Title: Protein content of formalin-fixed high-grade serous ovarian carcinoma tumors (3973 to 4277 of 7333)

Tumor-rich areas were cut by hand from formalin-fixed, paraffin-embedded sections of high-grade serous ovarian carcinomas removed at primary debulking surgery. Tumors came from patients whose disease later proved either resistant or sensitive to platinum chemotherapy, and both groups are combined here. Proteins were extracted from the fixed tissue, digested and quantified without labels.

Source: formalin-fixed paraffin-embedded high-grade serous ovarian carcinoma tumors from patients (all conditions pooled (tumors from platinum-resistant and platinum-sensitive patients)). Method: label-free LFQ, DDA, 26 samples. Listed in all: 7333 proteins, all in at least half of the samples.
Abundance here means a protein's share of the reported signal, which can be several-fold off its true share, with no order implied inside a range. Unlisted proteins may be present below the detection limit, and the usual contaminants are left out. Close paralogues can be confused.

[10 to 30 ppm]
A1CF
AAR2
ABCB8
ABI2
ACBD5
AGPAT1
AKAP17A
ALDH1A3
ALG1
ALG5
ANAPC1
ANAPC5
ANG
ANKRD17
ANKRD28
ANLN
ANTXR1
APOC2
ARHGAP21
ARHGEF40
ARK2N
ARMCX1
ARPP19
ASF1B
ATG16L1
ATP6AP2
ATP6V0A2
ATP6V0C
B3GAT3
B4GALT1
BAG1
BNIP1
BPNT2
BRAT1
BRD3
C11orf98
C12orf57
C9orf78
CADM1
CBL
CBX8
CCDC25
CCDC43
CCDC9B
CD38
CDC16
CDC40
CDH11
CDK13
CELF2
CEMIP2
CENPB
CENPV
CES1
CHD2
CHRAC1
CLDN6
CLPTM1L
COG7
COL11A1
COLEC12
COQ6
COQ7
COX7A2L
CPNE2
CPS1
CPSF4
CPXM1
CREBBP
CRMP1
CRYBG1
CXXC1
CYBC1
DCAF13
DCAKD
DDX51
DECR2
DENND10/DENND10P1
DENND2B
DGKA
DHX37
DIAPH2
DLG3
DNAJC1
DNMBP
DPCD
DST
DYNC2H1
DYNLL2
EED
EGLN1
ELMOD2
ELP3
EMC7
ENTPD1
EPS8
ERCC2
ERLEC1
ESF1
EXOC6B
EXOSC7
FADS2
FDFT1
FDX1
FILIP1L
FNBP4
FRMD8
GGA1
GLTP
GNL2
GOLM2
GON7
GOSR2
GPD1
GRWD1
HACD2
HDDC2
HEATR3
HECTD3
HERC2
HINT3
HKDC1
HLA-C
HMGN5
HMOX1
HS2ST1
IDUA
IFT122
IGLV1-40
IMP3
INPP5D
INPP5F
INTS11
INTS4
INTS8
ISCU
ITCH
ITGAX
KDM1B
KIF2C
KNTC1
L3HYPDH
LAMC2
LCLAT1
LPCAT1
LRCH4
LRRC15
LRSAM1
LYAR
MAIP1
MAPK9
MAPRE2
MBD2
MBD3
MED17
MED20
MGME1
MICAL3
MLF2
MMGT1
MMTAG2
MORF4L2
MPP7
MRPL10
MRPL17
MRPS10
MRPS11
MRPS16
MRPS33
MSRB3
MTA3
MTM1
MYORG
NABP2
NAGLU
NCAPH
NCDN
NFIC
NFXL1
NLE1
NOP14
NR2F6
NT5DC2
OARD1
OCLN
OLFML1
OS9
OSBPL10
OTUD4
OVCA2
OXR1
P3H4
PATL1
PCDH1
PDK1
PDXP
PECAM1
PHKA1
PLEKHF1
POLR1B
POLR1D
POLR1E
POLR3A
POLR3B
POM121C
PON1
PPP1R12C
PPP4R1
PRKD1
PTGR2
PTX3
RAB12
RAB27A
RAB4B
RABGGTB
RABIF
RB1
RBBP6
RBFOX2
RBM33
RBM38/RBM24
RBM7
RBPMS
RCL1
RECQL5
RELCH
RFX5
RIPK1
RNASE3
RNF214
RRAS2
RRP7A
S100A14
SBNO1
SCAF8
SCARF2
SFRP4
SFXN4
SHARPIN
SIGLEC1
SLC12A2
SLC12A7
SLC25A10
SLC30A9
SLC38A2
SMG9
SMYD5
SNAP29
SPATS2
STX6
STXBP1
SUGP1
SULF1
SYNPO2
SZRD1
TAB1
TBC1D24
TBC1D2B
TBCEL
TBK1
TFB2M
THTPA
THUMPD3
TIMM23/TIMM23B
TIMMDC1
TMED5
TMEM102
TMEM14C
TMEM209
TMEM65
TMTC3
TMUB1
TMX2
TOX4
TP53I11
TPD52L1
TRAFD1
TRAPPC4
TRAPPC6B
TRIM22
TRIP11
TTC38
UBE2R2
UBR2
UNG
UNK
USP48
USP8
UTP11
VANGL1
VKORC1
VPS26C
WDR26
WDR48
WDR74
WDR75
WIPF2
XPC
XRCC4
ZC3H13
ZFP91
ZGPAT
ZNF512B
ZNF622
ZNF787